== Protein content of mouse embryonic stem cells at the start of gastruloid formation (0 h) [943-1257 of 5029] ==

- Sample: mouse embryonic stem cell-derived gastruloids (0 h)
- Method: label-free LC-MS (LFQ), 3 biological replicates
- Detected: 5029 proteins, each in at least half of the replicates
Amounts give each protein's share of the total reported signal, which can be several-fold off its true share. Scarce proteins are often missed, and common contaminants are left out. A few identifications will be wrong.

Safb (Scaffold attachment factor B1): 180 ppm; Tpd52l2 (Tumor protein D54): 180 ppm; Myg1 (MYG1 exonuclease): 180 ppm; Prpsap1 (Phosphoribosyl pyrophosphate synthase-associated protein 1): 180 ppm; Rap1b (Ras-related protein Rap-1b): 180 ppm; Prpf4 (U4/U6 small nuclear ribonucleoprotein Prp4): 180 ppm; Actbl2 (Beta-actin-like protein 2): 180 ppm; Lactb2 (Endoribonuclease LACTB2): 180 ppm; Srp72 (Signal recognition particle subunit SRP72): 180 ppm; Anxa7 (Annexin A7): 180 ppm; Pdcd5 (Programmed cell death protein 5): 180 ppm; Srpk1 (SRSF protein kinase 1): 180 ppm; Kdm1a (Lysine-specific histone demethylase 1A): 180 ppm; Cherp (Calcium homeostasis endoplasmic reticulum protein): 180 ppm; Rrp1b (Ribosomal RNA processing protein 1 homolog B): 170 ppm; Eif3j2/Eif3j1 (Eukaryotic translation initiation factor 3 subunit J-B): 170 ppm.
Ttll12 (Tubulin--tyrosine ligase-like protein 12): 170 ppm; Pfdn2 (Prefoldin subunit 2): 170 ppm; Mrpl12 (Large ribosomal subunit protein bL12m): 170 ppm; Prrc2c (Protein PRRC2C): 170 ppm; Impact (Protein IMPACT): 170 ppm; Ewsr1 (RNA-binding protein EWS): 170 ppm; Cul2 (Cullin-2): 170 ppm; Glg1 (Golgi apparatus protein 1): 170 ppm; Fxr2 (RNA-binding protein FXR2): 170 ppm; Bcat2 (Branched-chain-amino-acid aminotransferase, mitochondrial): 170 ppm; Smchd1 (Structural maintenance of chromosomes flexible hinge domain-containing protein 1): 170 ppm; Afg2a (ATPase family gene 2 protein homolog A): 170 ppm; Hnrnpll (Heterogeneous nuclear ribonucleoprotein L-like): 170 ppm; Psmg1 (Proteasome assembly chaperone 1): 170 ppm; Cyfip1 (Cytoplasmic FMR1-interacting protein 1): 170 ppm; Sec23b (Protein transport protein Sec23B): 170 ppm.
Diaph1 (Protein diaphanous homolog 1): 170 ppm; Gtf2i (General transcription factor II-I): 170 ppm; Cdv3 (Protein CDV3): 170 ppm; Nol9 (Polynucleotide 5'-hydroxyl-kinase NOL9): 170 ppm; Anxa11 (Annexin A11): 170 ppm; Dnajc8 (DnaJ homolog subfamily C member 8): 170 ppm; Bag6 (Large proline-rich protein BAG6): 170 ppm; Pafah1b1 (Platelet-activating factor acetylhydrolase IB subunit beta): 170 ppm; Nip7 (60S ribosome subunit biogenesis protein NIP7 homolog): 170 ppm; Ubqln1 (Ubiquilin-1): 170 ppm; Suclg1 (Succinate--CoA ligase [ADP/GDP-forming] subunit alpha, mitochondrial): 170 ppm; Txndc5 (Thioredoxin domain-containing protein 5): 170 ppm; Cfdp1 (Craniofacial development protein 1): 170 ppm; Cbx1 (Chromobox protein homolog 1): 170 ppm; Rab5c (Ras-related protein Rab-5C): 170 ppm; Dhx30 (ATP-dependent RNA helicase DHX30): 170 ppm.
Ipo9 (Importin-9): 170 ppm; Ppp6r3 (Serine/threonine-protein phosphatase 6 regulatory subunit 3): 170 ppm; Urb1 (Nucleolar pre-ribosomal-associated protein 1): 170 ppm; Flot2 (Flotillin-2): 170 ppm; Rpl7l1 (Large ribosomal subunit protein uL30-like 1): 170 ppm; Bccip (BRCA2 and CDKN1A-interacting protein): 170 ppm; Dbi (Acyl-CoA-binding protein): 170 ppm; Ddah2 (Putative hydrolase DDAH2): 170 ppm; Prpf40a (Pre-mRNA-processing factor 40 homolog A): 170 ppm; Suclg2 (Succinate--CoA ligase [GDP-forming] subunit beta, mitochondrial): 170 ppm; Rbm8a (RNA-binding protein 8A): 170 ppm; Cyrib (CYFIP-related Rac1 interactor B): 160 ppm; Nxf1 (Nuclear RNA export factor 1): 160 ppm; Prpf31 (U4/U6 small nuclear ribonucleoprotein Prp31): 160 ppm; Nap1l4 (Nucleosome assembly protein 1-like 4): 160 ppm; Ube2o ((E3-independent) E2 ubiquitin-conjugating enzyme UBE2O): 160 ppm.
Hdac6 (Protein deacetylase HDAC6): 160 ppm; Nufip2 (FMR1-interacting protein NUFIP2): 160 ppm; Mta1 (Metastasis-associated protein MTA1 isoform 6): 160 ppm; Nup153 (Nuclear pore complex protein Nup153): 160 ppm; Ndufv1 (NADH dehydrogenase [ubiquinone] flavoprotein 1, mitochondrial): 160 ppm; Grb2 (Growth factor receptor-bound protein 2): 160 ppm; Rpf2 (Ribosome production factor 2 homolog): 160 ppm; Afdn (Afadin): 160 ppm; Ubap2l (Ubiquitin-associated protein 2-like): 160 ppm; Pwp2 (Periodic tryptophan protein 2 homolog): 160 ppm; Nherf1 (Na(+)/H(+) exchange regulatory cofactor NHE-RF1): 160 ppm; Naa50 (N-alpha-acetyltransferase 50): 160 ppm; Acot9/Acot10 (Acyl-coenzyme A thioesterase 9, mitochondrial): 160 ppm; Psme1 (Proteasome activator complex subunit 1): 160 ppm; Cox6b1 (Cytochrome c oxidase subunit 6B1): 160 ppm; Polr2e (DNA-directed RNA polymerases I, II, and III subunit RPABC1): 160 ppm.
Lrpap1 (Alpha-2-macroglobulin receptor-associated protein): 160 ppm; Adprh (ADP-ribosylhydrolase ARH1): 160 ppm; Tpd52 (Tumor protein D52): 160 ppm; Lrrc47 (Leucine-rich repeat-containing protein 47): 160 ppm; Pnn (Pinin): 160 ppm; Gps1 (COP9 signalosome complex subunit 1): 160 ppm; Pak1ip1 (p21-activated protein kinase-interacting protein 1): 160 ppm; Arpc1b (Actin-related protein 2/3 complex subunit 1B): 160 ppm; Dpy30 (Protein dpy-30 homolog): 160 ppm; Sart3 (Spliceosome associated factor 3, U4/U6 recycling protein): 160 ppm; Impa1 (Inositol monophosphatase 1): 160 ppm; Eif4e (Eukaryotic translation initiation factor 4E): 160 ppm; Grhpr (Glyoxylate reductase/hydroxypyruvate reductase): 160 ppm; Dap3 (Small ribosomal subunit protein mS29): 160 ppm; Tuba4a (Tubulin alpha-4A chain): 160 ppm; Aqr (RNA helicase aquarius): 160 ppm.
Thumpd1 (THUMP domain-containing protein 1): 160 ppm; Samhd1 (Deoxynucleoside triphosphate triphosphohydrolase SAMHD1): 160 ppm; Esf1 (ESF1 homolog): 150 ppm; Picalm (Phosphatidylinositol-binding clathrin assembly protein): 150 ppm; Hspg2 (Basement membrane-specific heparan sulfate proteoglycan core protein): 150 ppm; Wdr1 (WD repeat-containing protein 1): 150 ppm; Arid1a (AT-rich interactive domain-containing protein 1A): 150 ppm; Xpo7 (Exportin-7): 150 ppm; Rae1 (mRNA export factor): 150 ppm; Smarcad1 (SWI/SNF-related matrix-associated actin-dependent regulator of chromatin subfamily A containing DEAD/H box 1): 150 ppm; Ncbp1 (Nuclear cap-binding protein subunit 1): 150 ppm; Map2k1 (Dual specificity mitogen-activated protein kinase kinase 1): 150 ppm; Suz12 (Polycomb protein Suz12): 150 ppm; Fermt2 (Fermitin family homolog 2): 150 ppm; Utp15 (U3 small nucleolar RNA-associated protein 15 homolog): 150 ppm; Agps (Alkyldihydroxyacetonephosphate synthase, peroxisomal): 150 ppm.
Ubqln4 (Ubiquilin-4): 150 ppm; Hnrnpul1 (Heterogeneous nuclear ribonucleoprotein U-like protein 1): 150 ppm; Dlst (Dihydrolipoyllysine-residue succinyltransferase component of 2-oxoglutarate dehydrogenase complex, mitochondrial): 150 ppm; Timm50 (Mitochondrial import inner membrane translocase subunit TIM50): 150 ppm; Ddx56 (Probable ATP-dependent RNA helicase DDX56): 150 ppm; Erp29 (Endoplasmic reticulum resident protein 29): 150 ppm; Vps29 (Vacuolar protein sorting-associated protein 29): 150 ppm; Rfc2 (Replication factor C subunit 2): 150 ppm; Mms19 (MMS19 nucleotide excision repair protein homolog): 150 ppm; Nit2 (Omega-amidase NIT2): 150 ppm; Ephx2 (Bifunctional epoxide hydrolase 2): 150 ppm; Gnai2 (Guanine nucleotide-binding protein G(i) subunit alpha-2): 150 ppm; Sod2 (Superoxide dismutase [Mn], mitochondrial): 150 ppm; Ssbp1 (Single-stranded DNA-binding protein, mitochondrial): 150 ppm; Snw1 (SNW domain-containing protein 1): 150 ppm; Rrbp1 (Ribosome-binding protein 1): 150 ppm.
Nol10 (Nucleolar protein 10): 150 ppm; Rab2a (Ras-related protein Rab-2A): 150 ppm; Tbrg4 (FAST kinase domain-containing protein 4): 150 ppm; Dcakd (Dephospho-CoA kinase domain-containing protein): 150 ppm; Mta2 (Metastasis-associated protein MTA2): 150 ppm; Pak2 (Serine/threonine-protein kinase PAK 2): 150 ppm; Anxa2 (Annexin A2): 150 ppm; Tbcd (Tubulin-specific chaperone D): 150 ppm; Prpf3 (U4/U6 small nuclear ribonucleoprotein Prp3): 150 ppm; Banf1 (Barrier-to-autointegration factor): 150 ppm; Pck2 (Phosphoenolpyruvate carboxykinase [GTP], mitochondrial): 150 ppm; Fkbp1a (Peptidyl-prolyl cis-trans isomerase FKBP1A): 150 ppm; Ddx23 (Probable ATP-dependent RNA helicase DDX23): 150 ppm; Clic1 (Chloride intracellular channel protein 1): 150 ppm; Fkbp5 (Peptidyl-prolyl cis-trans isomerase FKBP5): 150 ppm; Tomm40 (Mitochondrial import receptor subunit TOM40 homolog): 150 ppm.
Napa (Alpha-soluble NSF attachment protein): 150 ppm; Map1b (Microtubule-associated protein 1B): 150 ppm; Ak4 (Adenylate kinase 4, mitochondrial): 150 ppm; Chordc1 (Cysteine and histidine-rich domain-containing protein 1): 150 ppm; Srsf10 (Serine/arginine-rich splicing factor 10): 150 ppm; Naa25 (N-alpha-acetyltransferase 25, NatB auxiliary subunit): 150 ppm; Noc4l (Nucleolar complex protein 4 homolog): 150 ppm; Tbcb (Tubulin-folding cofactor B): 140 ppm; Ptrh2 (Peptidyl-tRNA hydrolase 2, mitochondrial): 140 ppm; Ctnnbl1 (Beta-catenin-like protein 1): 140 ppm; Luc7l (Putative RNA-binding protein Luc7-like 1): 140 ppm; Metap1 (Methionine aminopeptidase 1): 140 ppm; Gga2 (ADP-ribosylation factor-binding protein GGA2): 140 ppm; Dppa5a (Developmental pluripotency-associated protein 5A): 140 ppm; Mettl16 (RNA N(6)-adenosine-methyltransferase METTL16): 140 ppm; Nup85 (Nuclear pore complex protein Nup85): 140 ppm.
Pfdn6 (Prefoldin subunit 6): 140 ppm; Pmpca (Mitochondrial-processing peptidase subunit alpha): 140 ppm; Hmga1 (High mobility group protein HMG-I/HMG-Y): 140 ppm; Elp2 (Elongator complex protein 2): 140 ppm; Cstb (Cystatin-B): 140 ppm; Ipo11 (Importin-11): 140 ppm; Wdr77 (Methylosome protein WDR77): 140 ppm; Me2 (NAD-dependent malic enzyme, mitochondrial): 140 ppm; Rcl1 (RNA 3'-terminal phosphate cyclase-like protein): 140 ppm; Nans (N-acetylneuraminate-9-phosphate synthase): 140 ppm; Rnmt (mRNA cap guanine-N(7) methyltransferase): 140 ppm; Rrp1 (Ribosomal RNA processing protein 1 homolog A): 140 ppm; Nup214 (Nuclear pore complex protein Nup214): 140 ppm; Cdk11b (Cyclin-dependent kinase 11B): 140 ppm; Cul5 (Cullin-5): 140 ppm; Zscan21 (Zinc finger and SCAN domain-containing protein 21): 140 ppm.
Gfm1 (Elongation factor G, mitochondrial): 140 ppm; Aspscr1 (Tether containing UBX domain for GLUT4): 140 ppm; Plrg1 (Pleiotropic regulator 1): 140 ppm; Ddx20 (Probable ATP-dependent RNA helicase DDX20): 140 ppm; Lama1 (Laminin subunit alpha-1): 140 ppm; Srrm1 (Serine/arginine repetitive matrix protein 1): 140 ppm; Ahctf1 (Protein ELYS): 140 ppm; Esd (S-formylglutathione hydrolase): 140 ppm; Prdx3 (Thioredoxin-dependent peroxide reductase, mitochondrial): 140 ppm; Hk1 (Hexokinase-1): 140 ppm; Dnmt3b (DNA (cytosine-5)-methyltransferase 3B): 140 ppm; Sart1 (U4/U6.U5 tri-snRNP-associated protein 1): 140 ppm; Ppp1r12a (Protein phosphatase 1 regulatory subunit 12A): 140 ppm; Atp5mg (ATP synthase F(0) complex subunit g, mitochondrial): 140 ppm; Anxa4 (Annexin A4): 140 ppm; Uba3 (NEDD8-activating enzyme E1 catalytic subunit): 140 ppm.
Serpinh1 (Serpin H1): 140 ppm; Epb41l2 (Band 4.1-like protein 2): 140 ppm; Aatf (Protein AATF): 140 ppm; Vrk1 (Serine/threonine-protein kinase VRK1): 140 ppm; Enpp3 (Ectonucleotide pyrophosphatase/phosphodiesterase family member 3): 130 ppm; Samm50 (Sorting and assembly machinery component 50 homolog): 130 ppm; Tsn (Translin): 130 ppm; Vps4b (Vacuolar protein sorting-associated protein 4B): 130 ppm; Atp5f1d (ATP synthase F(1) complex subunit delta, mitochondrial): 130 ppm; Pds5b (Sister chromatid cohesion protein PDS5 homolog B): 130 ppm; Znf638 (Zinc finger protein 638): 130 ppm; Lmnb2 (Lamin-B2): 130 ppm; Cenpv (Centromere protein V): 130 ppm; Polr1a (DNA-directed RNA polymerase I subunit RPA1): 130 ppm; Acaa2 (3-ketoacyl-CoA thiolase, mitochondrial): 130 ppm; Polr1c (DNA-directed RNA polymerases I and III subunit RPAC1): 130 ppm.
Tomm22 (Mitochondrial import receptor subunit TOM22 homolog): 130 ppm; Lamc1 (Laminin subunit gamma-1): 130 ppm; Ndufa4 (Cytochrome c oxidase subunit NDUFA4): 130 ppm; Atp1b1 (Sodium/potassium-transporting ATPase subunit beta-1): 130 ppm; Kif2c (Kinesin-like protein KIF2C): 130 ppm; Ppm1b (Protein phosphatase 1B): 130 ppm; Cpsf1 (Cleavage and polyadenylation specificity factor subunit 1): 130 ppm; Pml (Protein PML): 130 ppm; Manf (Mesencephalic astrocyte-derived neurotrophic factor): 130 ppm; Nle1 (Notchless protein homolog 1): 130 ppm; Kpna6 (Importin subunit alpha-7): 130 ppm; Lig3 (DNA ligase 3): 130 ppm; Slirp (SRA stem-loop-interacting RNA-binding protein, mitochondrial): 130 ppm; Cdk2 (Cyclin-dependent kinase 2): 130 ppm; Letm1 (Mitochondrial proton/calcium exchanger protein): 130 ppm; Celf1 (CUGBP Elav-like family member 1): 130 ppm.
Sec13 (Protein SEC13 homolog): 130 ppm; Lman1 (Protein ERGIC-53): 130 ppm; Ero1a (ERO1-like protein alpha): 130 ppm; Rbpms (RNA-binding protein with multiple splicing): 130 ppm; Eif2b4 (Translation initiation factor eIF2B subunit delta): 130 ppm; Luc7l3 (Luc7-like protein 3): 130 ppm; Ubap2 (Ubiquitin-associated protein 2): 130 ppm; Tjp1 (Tight junction protein 1): 130 ppm; Aco1 (Cytoplasmic aconitate hydratase): 130 ppm; Cttn (Src substrate cortactin): 130 ppm; Kat7 (Histone acetyltransferase KAT7): 130 ppm; Larp4 (La-related protein 4): 130 ppm; Eif2b2 (Translation initiation factor eIF2B subunit beta): 130 ppm; Trnt1 (CCA tRNA nucleotidyltransferase 1, mitochondrial): 130 ppm; Cyc1 (Cytochrome c1, heme protein, mitochondrial): 130 ppm; Dhx29 (ATP-dependent RNA helicase DHX29): 130 ppm.
Atp6v1h (V-type proton ATPase subunit H): 130 ppm; Skic8 (Superkiller complex protein 8): 130 ppm; Rrm2 (Ribonucleoside-diphosphate reductase subunit M2): 130 ppm; Faf1 (FAS-associated factor 1): 130 ppm; Ctr9 (RNA polymerase-associated protein CTR9 homolog): 130 ppm; Myof (Myoferlin): 130 ppm; Ash2l (Set1/Ash2 histone methyltransferase complex subunit ASH2): 130 ppm; Wdhd1 (WD repeat and HMG-box DNA-binding protein 1): 130 ppm; Tecr (Very-long-chain enoyl-CoA reductase): 130 ppm; Scpep1 (Retinoid-inducible serine carboxypeptidase): 130 ppm; Chd2 (Chromodomain-helicase-DNA-binding protein 2): 130 ppm; Serpinb6 (Serpin B6): 130 ppm; Ccar1 (Cell division cycle and apoptosis regulator protein 1): 130 ppm; Pipox (Peroxisomal sarcosine oxidase): 130 ppm; Brd4 (Bromodomain-containing protein 4): 130 ppm; Ago2 (Protein argonaute-2): 130 ppm.
Usp10 (Ubiquitin carboxyl-terminal hydrolase 10): 120 ppm; Mphosph10 (U3 small nucleolar ribonucleoprotein protein MPP10): 120 ppm; Eif2b3 (Translation initiation factor eIF2B subunit gamma): 120 ppm; Rbm28 (RNA-binding protein 28): 120 ppm; Ppp4r3a (Serine/threonine-protein phosphatase 4 regulatory subunit 3A): 120 ppm; Csnk2a2 (Casein kinase II subunit alpha'): 120 ppm; Ecpas (Proteasome adapter and scaffold protein ECM29): 120 ppm; Utp4 (U3 small nucleolar RNA-associated protein 4 homolog): 120 ppm; Acaa1a/Acaa1b (3-ketoacyl-CoA thiolase A, peroxisomal): 120 ppm; Igf2bp3 (Insulin-like growth factor 2 mRNA-binding protein 3): 120 ppm; Bax (Apoptosis regulator BAX): 120 ppm; Rfc3 (Replication factor C subunit 3): 120 ppm; Rfc1 (Replication factor C subunit 1): 120 ppm; Sgta (Small glutamine-rich tetratricopeptide repeat-containing protein alpha): 120 ppm; Ints3 (Integrator complex subunit 3): 120 ppm; Tpx2 (Targeting protein for Xklp2): 120 ppm.
Sfxn1 (Sideroflexin-1): 120 ppm; Urb2 (URB2 ribosome biogenesis 2 homolog (S. cerevisiae)): 120 ppm; Mtatp8 (ATP synthase F(0) complex subunit 8): 120 ppm; Srsf5 (Serine/arginine-rich splicing factor 5): 120 ppm; Sap18 (Histone deacetylase complex subunit SAP18): 120 ppm; Smarcd1 (SWI/SNF-related matrix-associated actin-dependent regulator of chromatin subfamily D member 1): 120 ppm; Ugdh (UDP-glucose 6-dehydrogenase): 120 ppm; Acsf2 (Medium-chain acyl-CoA ligase ACSF2, mitochondrial): 120 ppm; Ddx19a (ATP-dependent RNA helicase DDX19A): 120 ppm; Ogdhl (2-oxoglutarate dehydrogenase-like, mitochondrial): 120 ppm; Lman2 (Vesicular integral-membrane protein VIP36): 120 ppm; Nudt21 (Cleavage and polyadenylation specificity factor subunit 5): 120 ppm; Twf2 (Twinfilin-2): 120 ppm; Acad9 (Complex I assembly factor ACAD9, mitochondrial): 120 ppm; Ranbp17 (Ran-binding protein 17): 120 ppm; Dhx36 (ATP-dependent DNA/RNA helicase DHX36): 120 ppm.
Morc3 (MORC family CW-type zinc finger protein 3): 120 ppm; Usp39 (Ubiquitin carboxyl-terminal hydrolase 39): 120 ppm; Carm1 (Histone-arginine methyltransferase CARM1): 120 ppm; Ddx10 (Probable ATP-dependent RNA helicase DDX10): 120 ppm; Kpna4 (Importin subunit alpha-3): 120 ppm; Srp54 (Signal recognition particle subunit SRP54): 120 ppm; Oxct1 (Succinyl-CoA:3-ketoacid coenzyme A transferase 1, mitochondrial): 120 ppm; Ap1g1 (AP-1 complex subunit gamma-1): 120 ppm; Idh3g (Isocitrate dehydrogenase [NAD] subunit gamma 1, mitochondrial): 120 ppm; Ik (Protein Red): 120 ppm; Hadhb (Trifunctional enzyme subunit beta, mitochondrial): 120 ppm; Mak16 (Protein MAK16 homolog): 120 ppm; Kpna3 (Importin subunit alpha-4): 120 ppm; Pafah1b3 (Platelet-activating factor acetylhydrolase IB subunit alpha1): 120 ppm; Cpsf6 (Cleavage and polyadenylation specificity factor subunit 6): 120 ppm; Uqcrfs1 (Cytochrome b-c1 complex subunit Rieske, mitochondrial): 120 ppm.
Nln (Neurolysin, mitochondrial): 120 ppm; Ppp5c (Serine/threonine-protein phosphatase 5): 120 ppm; Itga6 (Integrin alpha-6): 120 ppm; Usp26 (Ubiquitin carboxyl-terminal hydrolase 26): 120 ppm; Chmp4b (Charged multivesicular body protein 4b): 120 ppm; Noc3l (Nucleolar complex protein 3 homolog): 120 ppm; Elp3 (Elongator complex protein 3): 120 ppm; Slc2a1 (Solute carrier family 2, facilitated glucose transporter member 1): 120 ppm; Nudcd3 (NudC domain-containing protein 3): 120 ppm; Acadvl (Very long-chain specific acyl-CoA dehydrogenase, mitochondrial): 120 ppm; Ythdf2 (YTH domain-containing family protein 2): 120 ppm.